**RHOV – Rho-related GTP-binding protein RhoV in Homo sapiens**

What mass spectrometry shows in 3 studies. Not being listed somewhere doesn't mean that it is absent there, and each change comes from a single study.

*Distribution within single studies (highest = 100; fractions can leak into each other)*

- SK-BR-3 cells 100, HCC70 cells 99, LCC2 cells 40, HCC1954 cells 40, down to BT-549 cells 22

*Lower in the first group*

- human NCI-H1944 lung adenocarcinoma cells | IFN-γ (24 h) vs no IFN-γ, both with PTP4A1 siRNA | 1.6-fold (n=3)

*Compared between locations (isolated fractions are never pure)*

- Homo sapiens A549 cells | late vs early endosomes, infected without amphotericin B | 1.8-fold lower (n=3)